== Adenylate kinase isoenzyme 5 (AK5) in Sus scrofa [A0A5G2RN95] ==

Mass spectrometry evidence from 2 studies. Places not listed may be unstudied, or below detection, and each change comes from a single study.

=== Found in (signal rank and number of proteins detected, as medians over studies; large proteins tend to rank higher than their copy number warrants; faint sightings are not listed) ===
- cerebral cortex — #600 of 4600 (1 study)
- caudate nucleus — #1200 of 5100 (1 study)
- granulosa cells — #1400 of 3100 (1 study)